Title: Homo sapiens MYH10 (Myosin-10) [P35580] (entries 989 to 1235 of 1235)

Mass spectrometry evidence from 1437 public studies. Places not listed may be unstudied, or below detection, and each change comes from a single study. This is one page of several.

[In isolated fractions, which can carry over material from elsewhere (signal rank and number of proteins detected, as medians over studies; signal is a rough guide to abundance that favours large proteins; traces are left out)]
- Caco-2 cells, membranes [no. 760 of 2600 (1 study)]
- retina, lysis buffer extract [no. 990 of 4400 (1 study)]
- myoblasts, membranes [no. 820 of 3000 (1 study)]
- HEK293T cells, mitochondria [no. 800 of 2800 (1 study)]
- pancreatic cancer cell lines, nucleus [no. 810 of 2800 (1 study)]
- A549 cells, early endosomes (Homo sapiens with Influenza A virus) [no. 1400 of 7400 (1 study)]
- 16HBE14o- cells, microvesicles [no. 1000 of 3800 (1 study)]
- MDA-MB-231 cells, cytosol [no. 1100 of 4200 (1 study)]

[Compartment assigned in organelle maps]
- lysosome (UniProt gives cell projection and lamellipodium) [MRC-5 cells, fibroblasts]
- cytosol, including cytoskeleton (UniProt gives cell projection and lamellipodium) [HCC827 cells, MCF7 cells, NCI-H322 cells, U251 cells]

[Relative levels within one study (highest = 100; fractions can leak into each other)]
- PC-3 cells 100, RERF-LC-KJ cells 11, ABC-1 cells 1
- CAL-51 cells 100, MDA-MB-157 cells 54, BT-20 cells 45, SUM149PT cells 32, down to T47D cells 25
- SUM185PE cells 100, HCC1937 cells 69, HCC1599 cells 47, MDA-MB-231 cells 40, down to HCC2157 cells 26
- neural progenitor cells 100, cortical neurons 49, induced pluripotent stem cells 35
- hepatic stellate cells 100, liver sinusoidal endothelial cells 9, hepatocytes 8, Kupffer cells 5
- embryoid bodies 100, induced pluripotent stem cells 92, foreskin fibroblasts 53
- induced pluripotent stem cells 100, HT-29 cells 9, RKO cells 4
- embryoid bodies 100, embryonic stem cells 86, foreskin fibroblasts 56
- embryoid bodies 100, embryonic stem cells 79, foreskin fibroblasts 52
- ACHN cells 100, Caki-1 cells 34, ECRF24 cells 8, A-498 cells 1, down to Caki-2 cells 1
- SUP-B15 cells cell surface 100, BV-173 cells cell surface 80, TOM-1 cells cell surface 64, REH cells cell surface 62, down to BEL-1 cells cell surface 20
- SET-2 cells 100, UT-7 cells 91, HEL92.1.7 cells 53, THP-1 cells 3, down to MM6 cells 1
- RPMI-7951 cells 100, G-361 cells 47, SK-MEL-3 cells 40, SK-MEL-1 cells 39, down to A375 cells 22
- COR-L24 cells 100, KYSE-270 cells 95, TT cells 55, SU.86.86 cells 32
- PNT2 cells membranes 100, Caco-2 cells membranes 32, SK-BR-3 cells membranes 7
- HFE cells 100, MKN cells 44, NUGC cells 8
- iPSC-derived endothelial cells 100, induced pluripotent stem cells 84, HUVEC 16
- fractions of trophectoderm stem cells: nanovesicles 100, whole 30, extracellular vesicles 4
- HEK293T cells 100, SK-N-AS cells 94, Jurkat cells 88, CAL-33 cells 15
- skull 100, pelvis 69, vertebra 49
- HEK293T cells 100, RPE1 cells 99, U2OS cells 64, HCT116 cells 39
- SNU-182 cells 100, SNU-387 cells 79, HLF cells 68, HuH-6 cells 54, down to HLE cells 25
- SK-MEL-2 cells 100, K562 cells 74, NCI-H1975 cells 71, NCI-H2030 cells 61, down to A431 cells 12
- MIA PaCa-2 cells 100, PANC-1 cells 65, SW1990 cells 18, HPAC cells 12, down to AsPC-1 cells 1
- K562 cells 100, Jurkat cells 75, HEK293 cells 74, LNCaP cells 73, down to RKO cells 2
- SNU-182 cells 100, SNU-387 cells 80, HLF cells 67, Huh-6 cells 54, down to HLE cells 26
- astrocytes membranes 100, GIN8 cells membranes 78, GIN31 cells membranes 76, GIN28 cells membranes 32
- pancreatic stellate cells 100, PANC-1 and stellate cell co-culture 30, PANC-1 cells 11
- pancreatic stellate cells 100, PANC-1 and stellate cell co-culture 22, PANC-1 cells 6
- KURAMOCHI cells 100, IGROV1 cells 26, A2780 cells 20, CaOV3 cells 17, down to SK-OV-3 cells 7
- bone marrow reticulocytes 100, red blood cells 1, reticulocytes 1
- gastric tumor stroma 100, gastric tumor tissue immune cells 78, gastric tumor tissue 37
- fractions of neural stem cells: nucleus 100, cytosol 60, whole 34
- MOLM-16 cells 100, K562 cells 88, NOMO-1 cells 11
- BT-549 cells 100, MCF10A cells 77, MDA-MB-231 cells 48
- fractions of HEK293T cells: whole 100, microsomes 78, REEP5-positive ER membrane vesicles 55
- fractions of aorta: whole extract 100, anion exchange early peak 21, anion exchange late peak 18
- fractions of MDA-MB-231 cells: motile vesicles 100, blebbisomes 84, large extracellular vesicles 54, small extracellular vesicles 25

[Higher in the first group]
- human acute myeloid leukaemia cells | TGS1 knockdown vs control shRNA | 1.8× (n=3)
- primary B cells isolated from human peripheral blood and cultured | EBV infection (14 days) vs uninfected | 1.5× (n=3)
- primary B cells isolated from human peripheral blood and cultured | EBV infection (28 days) vs uninfected | 1.7× (n=3)
- human bone marrow reticulocytes vs human circulating reticulocytes isolated from peripheral blood | bone marrow (immature) reticulocytes vs circulating reticulocytes | 220× (n=4)
- human CD4+ T cells infected in vitro with wild-type HIV-1 | tazemetostat vs DMSO, wild-type HIV-1 infection | 1.9× (n=6)
- brain microvessels isolated from post-mortem human cortex | development group (neonates and infants) vs children and adults | 1.6× (n=10)
- colorectal adenocarcinoma tissue of colorectal cancer patients vs colonic mucosa of colorectal cancer patients | colorectal adenocarcinoma vs matched benign colonic mucosa | 3.4× (n=15)
- primary human coronary artery endothelial cells cultured for 7 days | 1% O2 vs 20% O2 for 7 days | 1.5× (n=5)
- patient-derived GNS166 glioma stem cells cultured as adherent neural stem cell cultures | 5 µM FRB44 vs untreated | 1.7× (n=4)
- patient-derived GNS166 glioma stem cells cultured as adherent neural stem cell cultures | 5 µM FRB56 vs untreated | 1.6× (n=4)
- human HCC827 lung adenocarcinoma cells | gefitinib-resistant HCC827/GR vs parental HCC827 | 2.1× (n=3)
- left ventricular myocardium of adult women | non-peripartum cardiomyopathy vs healthy donors | 1.8× (n=4)
- human induced pluripotent stem cells undergoing hepatogenic differentiation | day 12 of hepatogenic differentiation vs day 0 undifferentiated | 1.9× (n=4)
- human HFFF-TERT fibroblasts, cell-surface glycoprotein enrichment | vaccinia virus infection (18 h) vs mock | 2.5× (n=2)
- human Huh7 hepatoma cells | MERS-CoV infection (24 h) vs mock | 1.7× (n=3)
- human iPSC-derived NGN2-induced glial-free excitatory neurons (igNeurons) differentiated from iPSCs | 9 days of differentiation vs undifferentiated iPSCs | 3× (n=3)
- human iPSC-derived NGN2-induced glial-free excitatory neurons (igNeurons) differentiated from iPSCs | day 40 neurons vs undifferentiated iPSCs | 2× (n=3)
- small extracellular vesicles from the supernatant of human iPSC-derived astrocytes | JC polyomavirus infection (day 14) vs mock infection | 2.6× (n=4)
- small extracellular vesicles from the supernatant of human iPSC-derived astrocytes | JC polyomavirus infection (day 21) vs mock infection | 2.5× (n=4)
- small extracellular vesicles from the supernatant of human iPSC-derived astrocytes | JC polyomavirus infection (day 28) vs mock infection | 2.6× (n=4)
- decellularized extracellular matrix deposited by iPSC-derived cardiac fibroblasts | pro-fibrotic conditions (no bFGF, higher seeding density) vs control (bFGF) | 4.1× (n=3)
- human iPSC-derived cardiomyocytes | day 60 vs day 5 of maturation, cTnC D65A mutant | 4.2× (n=3)
- kidney organoids differentiated from human induced pluripotent stem cells | day 34 vs day 22 of differentiation | 1.6× (n=3)
- left ventricular myocardium of human hearts | HFrEF with right ventricular dysfunction vs non-failing donor hearts | 18× (n=10)
- RIPA-soluble protein fraction of human liver tissue | severe alcohol-related hepatitis vs healthy liver | 18× (n=11)
- RIPA-soluble protein fraction of human liver tissue | alcohol-related cirrhosis vs healthy liver | 7.7× (n=11)
- RIPA-soluble protein fraction of human liver tissue | severe alcohol-related hepatitis vs alcohol-related cirrhosis | 2.2× (n=12)
- RIPA-insoluble protein fraction of human liver tissue | severe alcohol-related hepatitis vs healthy liver | 2.7× (n=11)
- human LNCaP prostate cancer cells vs human RWPE-1 benign prostate epithelial cells | LNCaP prostate cancer cells vs benign RWPE-1 cells, both in MEM | 1.5× (n=3)
- human MCF7 breast cancer cells | STARD7 shRNA knockdown vs control shRNA | 1.6× (n=3)
- neural progenitor cells differentiated from human induced pluripotent stem cells vs human induced pluripotent stem cells | neural progenitor cells vs pluripotent stem cells | 2.9× (n=6)
- formalin-fixed paraffin-embedded pancreas tissue from people | acinar cell carcinoma vs normal | 4.6× (n=9)
- formalin-fixed paraffin-embedded pancreas tissue from people | pancreatoblastoma vs normal | 5.2× (n=9)
- formalin-fixed paraffin-embedded pancreas tissue from people | pancreatic ductal adenocarcinoma vs normal | 6.2× (n=9)
- patient-derived glioblastoma cell lines grown as neurospheres | CHI3L1 overexpression vs empty vector | 2× (n=5)
- human RD embryonal rhabdomyosarcoma cells | STAU1 knockdown vs control | 1.5× (n=3)
- human ReNcell neural stem cells differentiated into neurons | day 3 vs day 0 of neuronal induction, 2D culture | 1.5× (n=2)
- human ReNcell neural stem cells differentiated into neurons | day 8 vs day 0 of neuronal induction, 2D culture | 1.8× (n=2)
- human ReNcell neural stem cells differentiated into neurons | day 18 vs day 0 of neuronal induction, 2D culture | 1.5× (n=2)
- formalin-fixed paraffin-embedded soft tissue sarcoma tumours from patients | leiomyosarcoma vs undifferentiated pleomorphic sarcoma | 2× (n=10)
- human SW620 colorectal adenocarcinoma cells vs human SW480 colorectal adenocarcinoma cells | SW620 vs SW480 cells | 2.3× (n=3)
- formalin-fixed paraffin-embedded testis biopsies from men with azoospermia | Sertoli cell only syndrome vs obstructive azoospermia with normal spermatogenesis | 1.9× (n=9)
- PMA-differentiated human THP-1 macrophages | MVA infection (4 h) vs mock-infected (4 h) | 1.4× (n=2)
- PMA-differentiated human THP-1 macrophages | MVA infection (12 h) vs mock-infected (12 h) | 1.6× (n=2)
- PMA-differentiated human THP-1 macrophages | MVA infection with cytosine arabinoside (12 h) vs mock-infected (12 h) | 1.6× (n=2)
- human U1 promonocytic cells latently infected with HIV-1 | DON vs untreated | 1.3× (n=3)
- human U1 promonocytic cells latently infected with HIV-1 | DON plus prostratin vs untreated | 1.4× (n=3)

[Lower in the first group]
- adrenal gland tissue from children | adrenocortical tumour vs normal adrenal tissue | 2.4× (n=32)
- cortical neurons differentiated from human induced pluripotent stem cells vs neural progenitor cells differentiated from human induced pluripotent stem cells | neurons vs neural progenitor cells | 2.2× (n=6)
- human neural stem cells differentiated in culture for 14 days vs human neural stem cells in culture | 14 days of differentiation (PBS) vs undifferentiated | 1.8× (n=3)
- human neocortex-derived neuroepithelial stem cell cultures | 30 days of differentiation vs undifferentiated stem cells | 2.3× (n=3)
- human neocortex-derived neuroepithelial stem cell cultures | 60 days of differentiation vs undifferentiated stem cells | 3.7× (n=3)
- human neocortex-derived neuroepithelial stem cell cultures | 90 days of differentiation vs undifferentiated stem cells | 4.7× (n=3)
- human neocortex-derived neuroepithelial stem cell cultures | 120 days of differentiation vs undifferentiated stem cells | 2.3× (n=2)
- adipocytes differentiated in culture from stromal vascular fraction cells of human subcutaneous adipose tissue | rosiglitazone vs solvent control | 3.4× (n=7)
- laser-microdissected epithelial cells from human fallopian tube lesions and high-grade serous carcinoma | STIL vs FOXJ1-negative epithelium | 1.7× (n=8)
- extracellular vesicles from human HEK-293T cells | TSPAN3 overexpression vs CD63 overexpression | 1.8× (n=3)
- human HFF-1 foreskin fibroblasts | HCMV infection (48 h) vs mock, in wild-type cells | 1.6× (n=4)
- human HFF-1 foreskin fibroblasts | HCMV infection (72 h) vs mock, in wild-type cells | 2.1× (n=4)
- human HFF-1 foreskin fibroblasts | HCMV infection (72 h) vs mock, in ZAP knockout cells | 1.8× (n=4)
- polysomes isolated from human Huh7 cells | poliovirus (4 h) vs mock | 30× (n=3)
- proliferative early-passage human IMR90 lung fibroblasts | Inflachromene (5 days) vs untreated | 1.6× (n=3)
- proliferative early-passage human IMR90 lung fibroblasts | DMAG-17 (3 days) vs untreated | 1.5× (n=3)
- human IMR90 lung fibroblasts | replicative senescence vs proliferative cells | 1.5× (n=4)
- infrarenal abdominal aorta tissue from human adults | aneurysm tissue without thrombus vs control aorta | 6.8× (n=5)
- human Ff-I01 iPSCs differentiated into hepatocyte-like cells in 2D culture | day 4 of differentiation vs day 0 iPSCs | 1.7× (n=2)
- human Ff-I01 iPSCs differentiated into hepatocyte-like cells in 2D culture | day 7 of differentiation vs day 0 iPSCs | 2.7× (n=3)
- human Ff-I01 iPSCs differentiated into hepatocyte-like cells in 2D culture | day 9 of differentiation vs day 0 iPSCs | 2.1× (n=3)
- human jejunal enteroids derived from adult stem cells | basal-out suspension culture vs Matrigel culture, both in differentiation medium for 6 days | 2.6× (n=4)
- human K029A melanoma cells | chronic BRAF-inhibitor resistant vs parental, both DMSO-treated | 2.7× (n=3)
- lysosomes isolated by Lyso-IP from human K562 CRISPRi cells (total lysosomal extract) | ATP6V1E1 knockdown vs non-targeting control | 2.2× (n=3)
- adjacent non-tumour kidney tissue from patients with chromophobe renal cell carcinoma | chromophobe renal cell carcinoma tumour vs adjacent healthy kidney tissue | 4.1× (n=10)
- surgically resected lung tissue from lung adenocarcinoma patients | lung adenocarcinoma vs matched adjacent normal lung | 4.8× (n=22)
- membrane proteins from human lung adenocarcinoma cell lines | CL1-5 cell line vs CL1-0 cell line | 3.3× (n=3)
- human MDA-MB-231 breast cancer cells vs human MCF-10A breast epithelial cells | MDA-MB-231 triple-negative breast cancer cells vs non-tumorigenic MCF-10A cells | 1.6× (n=9)
- human MDA-MB-231 breast cancer cells | wild-type CXCR4 overexpression vs control | 2.8× (n=3)
- human MDA-MB-231 triple-negative breast cancer cells | radioresistant vs parental (radiosensitive) | 3.2× (n=3)
- WHO grade I meningioma tumour tissue from patients | formalin-fixed paraffin-embedded vs fresh frozen preservation | 2× (n=8)
- pancreatic cells differentiated in vitro from human embryonic stem cell line HUES8 | day 59 duct-like organoids vs day 13 pancreatic progenitors | 1.4× (n=3)
- in vitro differentiated human SGBS adipocytes | 10 µM TBBPS vs DMSO (8 days) | 1.6× (n=4)
- in vitro differentiated human SGBS adipocytes | 10 µM TCBPS vs DMSO (8 days) | 1.6× (n=4)
- human SH-SY5Y neuroblastoma cells infected with Trypanosoma cruzi | ST8Sia2 siRNA silencing vs transfection reagent alone, both infected with T. cruzi | 2× (n=3)
- human SH-SY5Y neuroblastoma cells | differentiation for 10 days vs undifferentiated, wild type | 1.6× (n=3)
- full-thickness skin biopsies from leg wounds of healthy older adults | 7 days after wounding vs 1 day after wounding | 1.4× (n=14)
- human WPMY-1 prostate stromal cells | miR-141 overexpression vs scrambled control | 1.6× (n=3)

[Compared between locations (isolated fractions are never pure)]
- Homo sapiens A549 cells | late vs early endosomes, infected without amphotericin B | 1.9× lower (n=3)
- Homo sapiens extracellular vesicles | adipocyte-fraction EVs vs stromal vascular fraction EVs | 2.3× higher (n=11)
- guanidine-HCl extracts of thoracic aortic aneurysm tissue from patients | anion exchange late peak vs protein extract | 3.8× lower (n=3)
- guanidine-HCl extracts of thoracic aortic aneurysm tissue from patients | anion exchange early peak vs protein extract | 3.8× lower (n=3)
- Homo sapiens ascites | EV-rich SEC fraction vs bulk protein SEC fraction | 55× higher (n=12)
- archival FFPE triple-negative breast cancer tissue, laser-microdissected cellular neighborhoods | immune-enriched vs tumor-enriched cellular neighborhood | 2.7× lower (n=4)
- Homo sapiens culture medium | CAF secretome vs colorectal cancer cell secretome | 1.7× higher (n=9)
- Homo sapiens CD4+ T cells | nucleus vs cytosol, resting cells | 2.4× lower (n=3)
- Homo sapiens CD4+ T cells | membrane/organelle fraction vs cytosol, resting cells | 3.3× lower (n=3)
- laser-capture microdissected formalin-fixed lung tissue from humans | epithelium overlying fibroblastic foci vs IPF alveoli | 4.9× lower (n=11)
- Homo sapiens | fibroblasts vs embryonic stem cells | 8× lower (n=3)
- laser-capture microdissected formalin-fixed lung tissue from humans | fibroblastic foci vs IPF alveoli | 3× higher (n=12)
- Homo sapiens | fibroblasts vs iPSCs | 1.6× lower (n=3)
- Homo sapiens | foreskin fibroblasts vs H9 embryonic stem cells | 1.5× lower (n=3)
- Homo sapiens | foreskin fibroblasts vs HS980 embryonic stem cells | 1.5× lower (n=3)
- Homo sapiens foreskin fibroblasts | nuclear vs cytoplasmic fraction, mock-infected | 15× higher (n=3)
- Homo sapiens | tumor cell regions vs cancer-associated fibroblast regions | 2.5× lower (n=3)
- Homo sapiens | immortalized HCMEC/D3 cells vs primary HBMVEC | 2.2× lower (n=3)
- Homo sapiens | HCT116 vs HCT15 cells, both with BSA vehicle | 1.9× higher (n=6)
- Homo sapiens HEK293F cells | nuclear fraction vs cytoplasmic fraction | 1.8× higher (n=4)
- human HEK293T cells expressing cleavable epitope-tagged REEP5 | microsomes vs cell lysate | 1.3× lower (n=3)
- Homo sapiens | hepatic stellate cells vs hepatocytes | 12× higher (n=3)
- Homo sapiens | HT-29 cells vs iPSCs | 12× lower (n=3)
- Homo sapiens | Huh-7 Lunet hepatoma cells vs HEK293 cells | 6.1× lower (n=4)
- Homo sapiens | HUVECs vs iPSCs | 5× lower (n=3)
- Homo sapiens | hiPS cells vs HEK293 cells, both carrying inducible KRAB-dCas9 | 2.7× higher (n=3)
- Homo sapiens iPSC-derived cortical neurons | neurites vs somata, wild-type ZNF804A | 1.9× higher (n=5)
- extracellular vesicles from conditioned medium of human Jurkat cells | 100,000 g pellet vs 10,000 g pellet | 1.9× lower (n=3)
- Homo sapiens | KURAMOCHI vs OVSAHO cells | 5.2× higher (n=6)
- Homo sapiens | KURAMOCHI vs NIHOVCAR3 cells | 7× higher (n=6)
- Homo sapiens | KURAMOCHI vs CAOV3 cells | 5.6× higher (n=6)
- laser-microdissected formalin-fixed paraffin-embedded lung sections from people with idiopathic pulmonary fibrosis | blood vessels vs alveoli | 6.6× higher (n=3)
- Homo sapiens | MCF-7 vs HEK293 cells | 5.7× lower (n=3)
- extracellular vesicles from human MDA-MB-231 breast cancer cells | MoVes vs small EVs | 4× higher (n=3)
- human neural stem cells | nucleus vs whole cell input | 2.6× higher (n=4)
- human neural stem cells | nucleus vs cytosol | 1.6× higher (n=4)
- Homo sapiens | ductal organoids vs exocrine tissue | 3.4× lower (n=2)
- Homo sapiens | islets vs exocrine tissue, non-pregnant | 1.6× higher (n=6)
- Homo sapiens | stroma vs tumor epithelium | 12× higher (n=15)
- Homo sapiens prefrontal cortex | large EVs vs small EVs, both from non-demented controls | 2.4× lower (n=3, technical repeats)
- Homo sapiens | RKO cells vs iPSCs | 24× lower (n=3)
- Homo sapiens | skull vs vertebra | 1.8× higher (n=15)
- human SW480 colorectal cancer cells | small membrane-bound remnants vs cell lysate | 2× higher (n=3)
- human SW620 colorectal cancer cells | small extracellular vesicles vs cell lysate | 3.4× higher (n=3)
- human SW620 colorectal cancer cells | large extracellular vesicles vs cell lysate | 5.8× higher (n=3)
- human SW620 colorectal cancer cells | small membrane-bound remnants vs cell lysate | 4.2× higher (n=3)
- Homo sapiens trophectoderm stem cells | extruded nanovesicles vs whole cell lysate | 2.8× higher (n=5)
- Homo sapiens trophectoderm stem cells | extracellular vesicles vs whole cell lysate | 6.4× lower (n=6)
- Homo sapiens | visceral vs subcutaneous adipose tissue | 1.6× higher (n=32)

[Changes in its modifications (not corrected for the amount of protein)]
- K1021 acetylation (P35580): human HAP1 cells | HDAC3 knockout with catalytically inactive HDAC3 vs wild type | 1.6× higher (n=3)
- K1055 acetylation (P35580): human HAP1 cells | HDAC3 knockout with catalytically inactive HDAC3 vs wild type | 1.3× higher (n=3)
- K1219 acetylation (P35580): human HAP1 cells | HDAC3 knockout with catalytically inactive HDAC3 vs wild type | 1.5× higher (n=3)
- K1224 acetylation (P35580): human HAP1 cells | HDAC3 knockout with catalytically inactive HDAC3 vs wild type | 1.4× higher (n=3)
- K1241 acetylation (P35580): human HAP1 cells | HDAC3 knockout with catalytically inactive HDAC3 vs wild type | 1.7× higher (n=3)
- K1253 acetylation (P35580): human HAP1 cells | HDAC3 knockout with catalytically inactive HDAC3 vs wild type | 1.5× higher (n=3)
- K1253 acetylation (P35580): human JJN3 multiple myeloma cells | KANSL2 knockout vs wild type | 5.3× lower (n=4)
- K1256 acetylation (P35580): human HAP1 cells | HDAC3 knockout with catalytically inactive HDAC3 vs wild type | 1.6× higher (n=3)
- K1532 acetylation (P35580): human HAP1 cells | HDAC3 knockout with catalytically inactive HDAC3 vs wild type | 1.5× higher (n=3)
- K1590 acetylation (P35580): human HAP1 cells | HDAC3 knockout with catalytically inactive HDAC3 vs wild type | 1.4× higher (n=3)
- K1619 acetylation (P35580): human HAP1 cells | HDAC3 knockout with catalytically inactive HDAC3 vs wild type | 1.4× higher (n=3)
- K1655 acetylation (P35580): human HAP1 cells | HDAC3 knockout with catalytically inactive HDAC3 vs wild type | 1.4× higher (n=3)
- K1809 acetylation (P35580): human HAP1 cells | HDAC3 knockout with catalytically inactive HDAC3 vs wild type | 1.4× higher (n=3)
- K33 acetylation (P35580): human HAP1 cells | HDAC3 knockout with catalytically inactive HDAC3 vs wild type | 1.3× higher (n=3)
- K547 acetylation (P35580): human HAP1 cells | HDAC3 knockout with catalytically inactive HDAC3 vs wild type | 1.8× higher (n=3)
- K552 acetylation (P35580): human HAP1 cells | HDAC3 knockout with catalytically inactive HDAC3 vs wild type | 1.5× higher (n=3)
- K658 acetylation (P35580): human HAP1 cells | HDAC3 knockout with catalytically inactive HDAC3 vs wild type | 1.8× higher (n=3)
- K685 acetylation (P35580): human HAP1 cells | HDAC3 knockout with catalytically inactive HDAC3 vs wild type | 1.6× higher (n=3)
- K817 acetylation (P35580): human HAP1 cells | HDAC3 knockout with catalytically inactive HDAC3 vs wild type | 1.5× higher (n=3)
- K863 acetylation (P35580): human HAP1 cells | HDAC3 knockout with catalytically inactive HDAC3 vs wild type | 1.4× higher (n=3)
- K979 acetylation (P35580): human HAP1 cells | HDAC3 knockout with catalytically inactive HDAC3 vs wild type | 1.5× higher (n=3)
- S1935 phosphorylation (P35580): human BT-474 cells | 10% serum (10 min) vs untreated | 3.2× lower (n=4)
- S1935 phosphorylation (P35580): human RPE1 epithelial cells | DYRK1B-SFB overexpression (doxycycline, 36 h) vs DYRK1B control line | 1.4× higher (n=2)
- S1937 phosphorylation (P35580): human A549-ACE2 cells | SARS-CoV-2 infection (24 h) vs mock | 1.7× lower (n=3)
- S1937 phosphorylation (P35580): human OVCAR5 ovarian cancer cells | cisplatin for 24 h vs untreated, V5-CT45 cells | 2.9× lower (n=4)
- S1937 phosphorylation (P35580): human retinal pigment epithelial cells | USP7 inhibitor (4 h) vs untreated | 1.5× higher (n=2)
- S1937 phosphorylation (P35580): human retinal pigment epithelial cells | okadaic acid vs untreated | 2.8× higher (n=3)
- S1937 phosphorylation (P35580): human pluripotent stem cells differentiating into cerebral organoids | 4 days vs 0 min of differentiation | 1.4× higher (n=4)
- S1937 phosphorylation (P35580): human pluripotent stem cells differentiating into cerebral organoids | 8 days vs 0 min of differentiation | 1.7× higher (n=4)
- S1938 phosphorylation (P35580): human RPE1 epithelial cells | DYRK1B-SFB overexpression (doxycycline, 36 h) vs DYRK1B control line | 1.4× higher (n=2)
- S1939 phosphorylation (P35580): human BT-474 cells | 10% serum (10 min) vs untreated | 3.4× lower (n=4)
- S1939 phosphorylation (P35580): human cardiac myocytes (HCM) in culture | 10% serum (10 min) vs untreated | 1.7× higher (n=4)
- S1939 phosphorylation (P35580): human retinal pigment epithelial cells | USP7 inhibitor (2 h) vs untreated | 1.4× higher (n=3)
- S1939 phosphorylation (P35580): human retinal pigment epithelial cells | USP7 inhibitor (4 h) vs untreated | 2.3× higher (n=2)
- S1939 phosphorylation (P35580): human retinal pigment epithelial cells | okadaic acid vs untreated | 1.9× higher (n=3)
- S1939 phosphorylation (P35580): human RPE-1 retinal pigment epithelial cells | DYRK1A(WT)-SFB overexpression vs parental | 1.5× lower (n=4)
- S1939 phosphorylation (P35580): human RPE-1 retinal pigment epithelial cells | kinase-dead DYRK1A(K188R)-SFB vs wild-type DYRK1A-SFB overexpression | 1.4× higher (n=4)
- S1952 phosphorylation (P35580): human cardiac myocytes (HCM) in culture | 10% serum (10 min) vs untreated | 4.9× higher (n=4)
- S1952 phosphorylation (P35580): human HMEC-1 microvascular endothelial cells | calcium ionophore-derived EVs (30 min) vs PBS | 1.6× higher (n=3)
- S1952 phosphorylation (P35580): human OVCAR-8 ovarian cancer cells | brigatinib (2.5 µM, 1 h) vs untreated | 2.3× lower (n=3)
- S1952 phosphorylation (P35580): human OVCAR-8 ovarian cancer cells | brigatinib (2.5 µM, 24 h) vs untreated | 2.1× lower (n=3)
- S1952 phosphorylation (P35580): human PANC-1 pancreatic carcinoma cells | vvDD-IL2 vaccinia virus infection vs mock | 1.3× lower (n=4)
- S1952 phosphorylation (P35580): differentiated human SGBS adipocytes at day 12 | 2 µM rosiglitazone vs solvent control | 9.8× lower (n=4)
- S1952 phosphorylation (P35580): differentiated human SGBS adipocytes at day 12 vs human SGBS preadipocytes | differentiated adipocytes (solvent) vs preadipocytes | 14× higher (n=4)
- S1956 phosphorylation (P35580): human cardiac myocytes (HCM) in culture | 10% serum (10 min) vs untreated | 1.9× lower (n=4)
- S1956 phosphorylation (P35580): human H1975 lung adenocarcinoma cells | osimertinib-resistant AZR3 vs sensitive parental, both treated with 50 nM osimertinib for 1 h | 2.8× higher (n=3)
- S1956 phosphorylation (P35580): human H1975 lung adenocarcinoma cells | osimertinib-resistant AZR4 vs sensitive parental, both treated with 50 nM osimertinib for 1 h | 3× higher (n=3)
- S1956 phosphorylation (P35580): human HaCaT cells | 10% serum (10 min) vs untreated | 2.9× lower (n=4)
- S1956 phosphorylation (P35580): human HMEC-1 microvascular endothelial cells | cardiac progenitor cell EVs (30 min) vs PBS | 1.5× lower (n=3)
- S1956 phosphorylation (P35580): human retinal pigment epithelial cells | okadaic acid vs untreated | 1.3× lower (n=3)
- S1956 phosphorylation (P35580): differentiated human SGBS adipocytes at day 12 | 2 µM rosiglitazone vs solvent control | 1.6× lower (n=4)
- S1956 phosphorylation (P35580): differentiated human SGBS adipocytes at day 12 vs human SGBS preadipocytes | differentiated adipocytes (solvent) vs preadipocytes | 3× higher (n=4)
- S1962 phosphorylation (P35580): differentiated human SGBS adipocytes at day 12 | 2 µM rosiglitazone vs solvent control | 1.7× lower (n=4)
- S1962 phosphorylation (P35580): differentiated human SGBS adipocytes at day 12 vs human SGBS preadipocytes | differentiated adipocytes (solvent) vs preadipocytes | 2.9× higher (n=4)
- S1975 phosphorylation (P35580): human iPSC-derived alveolar epithelial type 2 cells carrying doxycycline-inducible KRAS G12D | doxycycline-induced KRAS G12D vs vehicle | 1.7× lower (n=4)
- S1975 phosphorylation (P35580): differentiated human SGBS adipocytes at day 12 vs human SGBS preadipocytes | differentiated adipocytes (solvent) vs preadipocytes | 17× higher (n=4)
- S995 phosphorylation (P35580): human pluripotent stem cells differentiating into cerebral organoids | 8 days vs 0 min of differentiation | 1.7× higher (n=4)
- T1203 phosphorylation (P35580): differentiated human SGBS adipocytes at day 12 | 2 µM rosiglitazone vs solvent control | 3.5× higher (n=4)
- T1960 phosphorylation (P35580): human OVCAR-8 ovarian cancer cells | brigatinib (2.5 µM, 1 h) vs untreated | 2.6× lower (n=3)
- T1960 phosphorylation (P35580): human OVCAR-8 ovarian cancer cells | brigatinib (2.5 µM, 24 h) vs untreated | 2.4× lower (n=3)
- T1960 phosphorylation (P35580): human PANC-1 pancreatic carcinoma cells | vvDD-IL2 vaccinia virus infection vs mock | 1.4× lower (n=4)
- Y194 phosphotyrosine (P35580): orthotopic xenograft tumours of human HPAF-II pancreatic cancer cells in NSG mice | ETC-159 (56 h) vs vehicle | quantified only in ETC-159 56 h (n=5)
- Y22 phosphotyrosine (P35580): human TMD8 lymphoma cells expressing BTK | BTK L528W vs wild-type BTK, both DMSO-treated | 1.4× lower (n=2)
- Y22 phosphotyrosine (P35580): human TMD8 lymphoma cells expressing BTK | pirtobrutinib vs DMSO in wild-type BTK cells | 1.6× lower (n=2)
- Y22 phosphotyrosine (P35580): human TMD8 lymphoma cells expressing BTK | pirtobrutinib vs DMSO in BTK L528W cells | 1.6× lower (n=3)